**Small-protein-enriched blood plasma of mice housed at thermoneutrality**

Blood was collected by tail bleed from male C57BL/6J mice that had been housed alone at 30 °C for three weeks, and plasma was prepared with EDTA. The plasma was processed with a small-protein enrichment method that reduces the dominance of large abundant proteins so that smaller ones can be seen.

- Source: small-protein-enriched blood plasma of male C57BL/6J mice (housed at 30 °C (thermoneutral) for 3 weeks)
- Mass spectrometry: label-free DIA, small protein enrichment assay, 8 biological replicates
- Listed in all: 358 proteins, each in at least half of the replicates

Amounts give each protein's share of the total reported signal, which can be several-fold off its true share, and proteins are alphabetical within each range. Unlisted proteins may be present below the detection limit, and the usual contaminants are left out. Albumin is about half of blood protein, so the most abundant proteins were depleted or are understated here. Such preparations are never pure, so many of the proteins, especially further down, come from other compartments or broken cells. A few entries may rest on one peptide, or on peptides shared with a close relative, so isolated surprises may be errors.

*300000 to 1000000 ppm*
- Apoa1 | known location: secreted

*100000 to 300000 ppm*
- Apoa2 | known location: secreted
- Fga | known location: secreted

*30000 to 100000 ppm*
- Apoc1 | known location: secreted
- Apoc2 | known location: secreted
- Apoc3 | known location: secreted
- Apoe | known location: secreted and extracellular space

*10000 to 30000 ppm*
- Alb | known location: secreted
- Apoa4 | known location: secreted
- Serpina1a/Serpina1b/Serpina1d/… | known location: secreted
- Serpina1f | known location: secreted

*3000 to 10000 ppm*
- Fgb | known location: secreted
- Hba
- Hbb-b1/Hbb-b2/Hbb-y
- Hp | known location: secreted
- Pzp | known location: secreted
- Saa4 | known location: secreted
- Serpina1b/Serpina1d | known location: secreted
- Serpina3k/Serpina3m | known location: secreted

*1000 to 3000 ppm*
- C3 | known location: secreted and cell surface
- F13a1 | known location: cytoplasm and secreted
- F2
- Gc | known location: secreted
- Hpx | known location: secreted
- Serpina10 | known location: secreted
- Serpina1d | known location: secreted
- Serpina1e | known location: secreted
- Serpinf2 | known location: secreted
- Serping1 | known location: secreted
- Ttr | known location: secreted

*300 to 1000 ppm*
- Afm | known location: secreted
- Ahsg | known location: secreted
- Apoc4 | known location: secreted
- B2m | known location: secreted
- Ces1c | known location: endoplasmic reticulum
- Cfb | known location: secreted and cell surface
- Cfd | known location: secreted
- Cfh | known location: secreted
- Coro1b | known location: cytoplasm and cytoskeleton
- Cp | known location: secreted
- F12 | known location: secreted
- Fbxo17
- Fgg | known location: secreted
- Gm94 | known location: secreted
- Golga3 | known location: cytoplasm and Golgi
- Gsn | known location: cytoplasm and cytoskeleton
- Gsto1 | known location: cytoplasm and cytosol
- H1-5 | known location: nucleus and chromosome
- Hrg | known location: secreted
- Hyi
- Igf1 | known location: secreted
- Ighm | known location: secreted and cell membrane
- Ing2 | known location: nucleus
- Kng1 | known location: secreted and extracellular space
- Lum | known location: secreted and extracellular space
- Man1a1 | known location: Golgi
- Mug1 | known location: secreted
- Nolc1 | known location: nucleus and nucleolus
- Ig kappa chain V-II region 26-10 (P01631)
- Pigr | known location: cell membrane and secreted
- Plg | known location: secreted
- Serpina3m | known location: secreted
- Serpinf1 | known location: secreted and melanosome
- Stxbp5 | known location: cytoplasm and cell membrane
- Tf | known location: secreted
- Tpbgl | known location: membrane

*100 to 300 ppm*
- Abcb9 | known location: lysosome
- Actb/Acta2/Actg1/… | known location: cytoplasm and cytoskeleton
- Agt | known location: secreted
- Apob | known location: cytoplasm and secreted
- Apoh | known location: secreted
- Apom | known location: secreted
- Bglap3/Bglap/Bglap2 | known location: secreted
- C1qa | known location: secreted and cell surface
- C2 | known location: secreted and cell surface
- C4b | known location: secreted and cell surface
- C5 | known location: secreted and target cell membrane
- Ccdc86 | known location: nucleus and chromosome
- Ccl8 | known location: secreted
- Cd81 | known location: cell membrane and basolateral cell membrane
- Clu | known location: secreted and nucleus
- Col1a1 | known location: secreted and extracellular space
- Dmbt1 | known location: secreted and cytoplasmic vesicle
- Dnaaf1 | known location: cell projection and cilium
- Gpx3 | known location: secreted
- Grn | known location: secreted and lysosome
- H1-4/H1-5 | known location: nucleus and chromosome
- H2ac4/H2ac6/H2ac7/… | known location: nucleus and chromosome
- Hamp | known location: secreted
- Igf2 | known location: secreted
- Ighg1 | known location: secreted
- Ighg2b | known location: cell membrane and secreted
- Igkc
- Itih2 | known location: secreted
- Itih4 | known location: secreted
- Masp2 | known location: secreted
- Mug2 | known location: secreted
- Mup17/Mup1/Mup2 | known location: secreted
- Mup20 | known location: secreted
- Mup3 | known location: secreted
- Ig gamma-3 chain C region (P03987) | known location: cell membrane and secreted
- Ig heavy chain V region RF (P18524)
- Pon1 | known location: secreted and extracellular space
- Psap | known location: secreted and lysosome
- Qsox1 | known location: Golgi and secreted
- Rbp4 | known location: secreted
- Retnla | known location: secreted
- Ros1 | known location: cell membrane
- Rpl7a | known location: cytoplasm
- Rundc3a
- S100a6 | known location: nucleus and cytoplasm
- Scgb1a1 | known location: secreted
- Serpina3n | known location: secreted
- Serpinc1 | known location: secreted and extracellular space
- Serpind1
- Serpine2 | known location: secreted and extracellular space
- Sftpb | known location: secreted and extracellular space
- Spink1 | known location: secreted
- Tcn2 | known location: secreted
- Vtn | known location: secreted and extracellular space

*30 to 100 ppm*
- A2m | known location: secreted
- Abracl
- Adipoq | known location: secreted
- Ahsp | known location: cytoplasm
- Aldoa | known location: cytoplasm and myofibril
- Ambp | known location: secreted and endoplasmic reticulum
- Apod | known location: secreted
- Arpc4 | known location: cytoplasm and cytoskeleton
- Azgp1 | known location: secreted
- Bpifa2 | known location: secreted
- C9 | known location: secreted and target cell membrane
- Ccl4 | known location: secreted
- Cfi | known location: secreted and extracellular space
- Cfp | known location: secreted
- Col1a2 | known location: secreted and extracellular space
- Cpb2 | known location: secreted
- Cpn2 | known location: secreted
- Ecm1 | known location: secreted and extracellular space
- Egfr | known location: cell membrane and endoplasmic reticulum
- F10 | known location: secreted
- Fabp4 | known location: cytoplasm and nucleus
- Fetub | known location: secreted
- Fn1 | known location: secreted and extracellular space
- Ftl1 | known location: cytoplasm and cytoplasmic vesicle
- Gpld1 | known location: secreted
- Gsta4 | known location: cytoplasm
- Guca2b | known location: secreted
- H2-Q10 | known location: membrane
- Hmgb1 | known location: nucleus and cytoplasm
- Igfals | known location: secreted and extracellular space
- Ighg/Ighg2a
- Ighv1-62-3/Ighv1-72
- Iglc2/Iglc3
- Il1rap | known location: cell membrane and secreted
- Inhca | known location: secreted
- Ins1 | known location: secreted
- Itih1 | known location: secreted
- Itih3 | known location: secreted
- Jchain | known location: secreted
- Klkb1 | known location: secreted
- Krt19/Krt17
- Lcat | known location: secreted
- Ldhb | known location: cytoplasm and mitochondrion
- Lifr | known location: cell membrane and secreted
- Ly6e | known location: cell membrane
- Mb | known location: cytoplasm and sarcoplasm
- Mbl1 | known location: secreted
- Mdh1 | known location: cytoplasm and cytosol
- Mif | known location: secreted and cytoplasm
- Mmp14 | known location: cell membrane and melanosome
- Mmp2 | known location: secreted and extracellular space
- Mup1/Mup2 | known location: secreted
- Ncl | known location: nucleus and nucleolus
- Nutf2 | known location: cytoplasm and cytosol
- Optn | known location: cytoplasm and perinuclear region
- Orm1 | known location: secreted
- Ig kappa chain V-V region HP R16.7 (P01644)
- Ig kappa chain V-VI region XRPC 44 (P01675)
- Ig lambda-1 chain V region (P01723)
- Ig gamma-2A chain C region secreted form (P01864) | known location: secreted
- Ig alpha chain C region (P01878)
- Ig kappa chain V-VI region NQ2-6.1 (P04945)
- Pf4 | known location: secreted
- Plch1 | known location: cytoplasm and membrane
- Pltp | known location: secreted and nucleus
- Prdx2 | known location: cytoplasm
- Psma3 | known location: cytoplasm and nucleus
- Psma4 | known location: cytoplasm and nucleus
- Psma5 | known location: cytoplasm and nucleus
- Psme1
- Psme2
- Rplp1
- S100a1 | known location: cytoplasm and sarcoplasmic reticulum
- Selenop | known location: secreted
- Serpina3c/Serpina3g/Serpina3n | known location: secreted
- Serpina3g/Serpina3n | known location: cytoplasm and nucleus
- Serpina6 | known location: secreted
- Serpina7 | known location: secreted
- Sh3bgrl3 | known location: cytoplasm and cytosol
- Tfrc | known location: cell membrane and melanosome
- Tg | known location: secreted
- Tgfbi | known location: secreted and extracellular space
- Tmod2 | known location: cytoplasm and cytoskeleton
- Tpm1 | known location: cytoplasm and cytoskeleton
- Ubb/Ubc/Rps27a/… | known location: cytoplasm and nucleus
- Vcl | known location: cell membrane and cell junction
- Vim | known location: cytoplasm and cytoskeleton
- Wfdc21 | known location: secreted
- Ywhae | known location: nucleus and cytoplasm
- Ywhag/Ywhae/Ywhaz/… | known location: cytoplasm and cytosol
- Ywhaz | known location: cytoplasm and melanosome

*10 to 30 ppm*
- Adamts2 | known location: secreted and extracellular space
- Anxa5
- Apof | known location: secreted
- Arf3/Arf1 | known location: Golgi and cytoplasm
- Asl
- Avp | known location: secreted
- Banf1 | known location: nucleus and chromosome
- Bpgm
- C4bpa | known location: secreted
- C8a | known location: secreted and target cell membrane
- C8b | known location: secreted and target cell membrane
- C8g | known location: secreted and target cell membrane
- Calm1/Calm2/Calm3 | known location: cytoplasm and cytoskeleton
- Cand1 | known location: cytoplasm and nucleus
- Cd5l | known location: secreted and cytoplasm
- Ces1 | known location: endoplasmic reticulum and cytoplasm
- Cndp1 | known location: secreted
- Cnot10 | known location: cytoplasm and nucleus
- Col15a1 | known location: secreted and extracellular space
- Cpn1 | known location: secreted and extracellular space
- Cpq | known location: endoplasmic reticulum and Golgi
- Csf1r | known location: cell membrane
- Eef1a1/Eef1a2 | known location: cytoplasm and nucleus
- Eif4a1 | known location: cytoplasm and perinuclear region
- Fau | known location: nucleus and cytoplasm
- Fbln1 | known location: secreted and extracellular space
- Gal | known location: secreted
- Ghrl | known location: secreted
- Gstm1 | known location: cytoplasm
- H1-0 | known location: nucleus and chromosome
- H2-L | known location: membrane
- H2bc7/H2bc14/H2bc1/… | known location: nucleus and chromosome
- Hspe1 | known location: mitochondrion
- Igkv12-41
- Kpnb1 | known location: cytoplasm and nucleus
- Loxl1 | known location: secreted and extracellular space
- Mbl2 | known location: secreted
- Mgp | known location: secreted
- Mt2
- Mup2 | known location: secreted
- Myh4 | known location: cytoplasm and myofibril
- Myh9 | known location: cytoplasm and cytoskeleton
- Nme2 | known location: cytoplasm and cell projection
- Npff | known location: secreted
- Ig kappa chain V-III region PC 2880/PC 1229 (P01654)
- Ig kappa chain V-III region CBPC 101 (P01664)
- Ig kappa chain V-IV region S107B (P01680)
- Ig heavy chain V region MOPC 47A (P01786)
- Ig lambda-1 chain C region (P01843)
- Ig heavy chain V region AC38 205.12 (P06330)
- Pcsk9 | known location: cytoplasm and secreted
- Pepd
- Pfn1 | known location: cytoplasm and cytoskeleton
- Pglyrp2 | known location: secreted and membrane
- Pkm | known location: cytoplasm and nucleus
- Pros1 | known location: secreted
- Psmb2 | known location: cytoplasm and nucleus
- Psmd11
- Rab11b | known location: recycling endosome membrane and cytoplasmic vesicle
- Rassf8
- S100a4 | known location: secreted and nucleus
- Shisa5 | known location: endoplasmic reticulum and nucleus
- Spta1 | known location: cytoplasm and cytoskeleton
- Sptb | known location: cytoplasm and cytoskeleton
- Thbs1 | known location: secreted and cell surface
- Tmsb4x/Tmsb10 | known location: cytoplasm and cytoskeleton
- Tpm3 | known location: cytoplasm and cytoskeleton
- Tpm4 | known location: cytoplasm and cytoskeleton
- Ttll7 | known location: cell projection and cilium
- Tuba1b/Tuba1a/Tuba1c | known location: cytoplasm and cytoskeleton
- Ywhah | known location: cytoplasm

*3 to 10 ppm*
- Acta2/Actg2 | known location: cytoplasm and cytoskeleton
- Adsl
- C1qb | known location: secreted and cell surface
- C1s1 | known location: secreted and cell surface
- Ca2 | known location: cytoplasm and cell membrane
- Capns1 | known location: cytoplasm and cell membrane
- Crp | known location: secreted
- Cse1l | known location: cytoplasm and nucleus
- Cycs | known location: mitochondrion
- Cyrib | known location: membrane and mitochondrion
- Eif3l | known location: cytoplasm
- Ezr | known location: apical cell membrane and cell projection
- Gcg | known location: secreted
- Gda
- Gng12 | known location: cell membrane
- Gng5 | known location: cell membrane
- H4c1 | known location: nucleus and chromosome
- Hpse | known location: lysosome and secreted
- Hsp90ab1 | known location: cytoplasm and melanosome
- Idh1 | known location: cytoplasm and cytosol
- Igfbp2 | known location: secreted
- Igkv6-17
- Itm2b | known location: Golgi and cell membrane
- Lcp1 | known location: cytoplasm and cytoskeleton
- Ldha | known location: cytoplasm
- Marcks | known location: cell membrane and cytoplasm
- Minpp1 | known location: endoplasmic reticulum and secreted
- Ngp | known location: secreted and cytoplasmic granule
- Ig heavy chain V region 93G7 (P01746)
- Ig heavy chain V-III region J606 (P01801)
- Parvb | known location: cell junction and focal adhesion
- Pgls | known location: cytoplasm
- Plin1 | known location: endoplasmic reticulum and lipid droplet
- Pnp | known location: cytoplasm
- Pomc | known location: secreted
- Ppp2r1a | known location: cytoplasm and nucleus
- Prdx1 | known location: cytoplasm
- Psmb1 | known location: cytoplasm and nucleus
- Psmb3 | known location: cytoplasm and nucleus
- Psmd5
- Psmd8
- Ptma | known location: nucleus
- Ptpa | known location: cytoplasm and nucleus
- Ptprd | known location: membrane
- Ptprs | known location: cell membrane and cell projection
- Rab10 | known location: cytoplasmic vesicle membrane and Golgi
- S100a11 | known location: cytoplasm and nucleus
- Saa1 | known location: secreted
- Sar1a/Sar1b | known location: endoplasmic reticulum and Golgi
- Slurp2 | known location: secreted
- Spp1 | known location: secreted
- Sst | known location: secreted
- Taldo1 | known location: nucleus and cytoplasm
- Tff1 | known location: secreted
- Tln1 | known location: cell projection and ruffle membrane
- Tpi1 | known location: cytoplasm
- Tsn | known location: cytoplasm and nucleus
- Txn | known location: nucleus and cytoplasm
- Yipf3 | known location: cell membrane and Golgi
- Ywhaq | known location: cytoplasm

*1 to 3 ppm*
- Ahcy | known location: cytoplasm and melanosome
- Anxa2 | known location: secreted and extracellular space
- Chgb | known location: secreted
- Dnah3 | known location: cytoplasm and cytoskeleton
- Fap | known location: cell surface and cell membrane
- Ide | known location: cytoplasm and cytosol
- Ipo5 | known location: cytoplasm and nucleus
- Lsm3 | known location: nucleus
- Psmd6
- Ran | known location: nucleus and cytoplasm
- Rnh1 | known location: cytoplasm and nucleus
- Tkfc
- Vac14 | known location: endosome membrane and microsome membrane
- Ywhab | known location: cytoplasm and melanosome

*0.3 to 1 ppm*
- Cyp8b1
- Psmd13

Small lipoprotein components lead this list: apolipoproteins A-I, A-II, C-I, C-II, C-III and E. This follows from the enrichment, which favours small proteins, and it does not reflect their share of whole plasma. Hemoglobin chains reflect red cells or hemolysis from tail-bleed collection.